Title: OsJ_31541 (NADP-dependent oxidoreductase domain-containing protein), Oryza sativa [B9G5S1]

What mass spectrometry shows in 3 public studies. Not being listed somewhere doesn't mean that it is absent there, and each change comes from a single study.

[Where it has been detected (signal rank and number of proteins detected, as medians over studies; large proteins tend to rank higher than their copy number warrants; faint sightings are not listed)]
  leaf	no. 1800 of 7800 (3 studies, 1400 to 2600)
  seed	no. 2200 of 6000 (1 study)

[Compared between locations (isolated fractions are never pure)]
  Oryza sativa | seed vs leaf | 1.7-fold lower (n=3)